ger-1 (GDP-L-fucose synthase) in Caenorhabditis elegans

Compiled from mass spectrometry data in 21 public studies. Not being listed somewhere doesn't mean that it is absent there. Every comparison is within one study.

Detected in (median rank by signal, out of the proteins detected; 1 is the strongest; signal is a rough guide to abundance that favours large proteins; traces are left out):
dauer larva  no. 1100 of 3100 (1 study)
larva  no. 1400 of 3300 (1 study)
L4 larva  no. 2200 of 6000 (1 study)
whole body  no. 2200 of 5200 (6 studies, 1400 to 2900)
young adult  no. 2200 of 5200 (2 studies, 1900 to 2500)
whole organism  no. 2200 of 4500 (5 studies, 1700 to 2600)
whole animal  no. 2300 of 4700 (4 studies, 1400 to 2400)

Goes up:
insoluble fraction of lysate from non-synchronized hsp-17 deletion Caenorhabditis elegans heated at 37 °C; added Sip1 vs no added chaperone: 2.1× (n=4)

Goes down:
single whole adult Caenorhabditis elegans worms; adult day 10 vs adult day 1: 1.6× (n=10)
whole adult Caenorhabditis elegans worms fed E. coli HT115; adult day 12 vs adult day 2, both control RNAi: 1.9× (n=5)
whole 4-day-old adult Caenorhabditis elegans EG1285 unc-47p::GFP GABAergic reporter worms; 200 µg/mL silica nanoparticles vs water mock control: 1.9× (n=6)

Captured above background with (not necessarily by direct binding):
antiserum co-immunoprecipitations from lysate of mixed-stage Caenorhabditis elegans worms; Sip1 pull-down vs pre-immune serum control, at 37 °C: 2.9× (n=3)